Mus musculus Lect2 (Leukocyte cell-derived chemotaxin-2) [O88803]

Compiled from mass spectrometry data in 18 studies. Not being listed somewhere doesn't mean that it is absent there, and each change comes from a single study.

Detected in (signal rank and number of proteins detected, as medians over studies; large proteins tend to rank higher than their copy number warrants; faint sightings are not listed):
- urine; rank 670 of 1300 (2 studies, 340 to 1000)
- nucleus pulposus; rank 1500 of 4300 (1 study)
- cerebrospinal fluid; rank 1900 of 2800 (1 study)
- bone marrow-derived macrophages; rank 3100 of 7200 (2 studies, 800 to 5400)
- liver; rank 5900 of 8600 (3 studies, 4500 to 7200)

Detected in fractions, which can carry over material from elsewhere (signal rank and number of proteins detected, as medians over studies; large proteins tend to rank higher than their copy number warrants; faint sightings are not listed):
- blood serum, depleted of abundant proteins; rank 250 of 1700 (2 studies, 100 to 390)
- blood serum, VLDL; rank 190 of 960 (1 study)
- reprogrammed hepatocytes, culture medium; rank 290 of 1700 (1 study)
- blood plasma, extracellular vesicles; rank 320 of 1500 (1 study)

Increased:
- CDAHFD vs regular chow, in liver of mice: 2x (n=6)
- high-fat diet vs normal chow diet, in liver of mice: 2x (n=8)
- LPS (100 ng/ml, 24 h) vs untrained, in macrophages differentiated in culture from mouse Hoxb8 progenitors with M-CSF: 2x (n=4)
- proximal tubule megalin deletion vs Cre-negative control, before cardiac arrest and CPR, in 24 h urine collections from adult LRP2(fl/fl);apoE-Cre mice: 67x (n=2)

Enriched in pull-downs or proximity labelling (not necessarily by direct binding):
- RACK2 pull-down vs beads without RACK2, both with 10 uM KIKIC peptide, in pull-downs with avidin beads from mouse liver lysate: 2.1x (n=2)